**Dynein heavy chain 1, cytosolic (MGAL_10B092103) in Mytilus galloprovincialis [A0A8B6BSM2]**

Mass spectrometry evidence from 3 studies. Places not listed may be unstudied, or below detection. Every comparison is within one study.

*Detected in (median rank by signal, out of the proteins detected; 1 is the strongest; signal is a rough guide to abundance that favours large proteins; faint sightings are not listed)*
• hemocytes; no. 160 of 1100 (1 study)
• gill; no. 560 of 3600 (1 study)
• oocytes; no. 490 of 2700 (1 study)